**slc1a4 – Amino acid transporter in Danio rerio [D7RVS1]**

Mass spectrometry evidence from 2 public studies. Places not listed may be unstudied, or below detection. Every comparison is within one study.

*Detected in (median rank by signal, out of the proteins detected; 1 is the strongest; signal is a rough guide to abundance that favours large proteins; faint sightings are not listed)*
* larva: rank 590 of 1300 (1 study)
* PAC2 cells: rank 2400 of 6400 (1 study)

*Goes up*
* eif2b3 knockout vs wild type — deyolked whole zebrafish larvae — 2.7x (n=3)

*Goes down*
* day 28 (late stationary phase) vs day 4 (early exponential phase) — zebrafish PAC2 embryonic cell line cultured cells — 1.9x (n=3)
* day 18 (early stationary phase) vs day 7 (mid-exponential phase) — zebrafish PAC2 embryonic cell line cultured cells — 2.6x (n=3)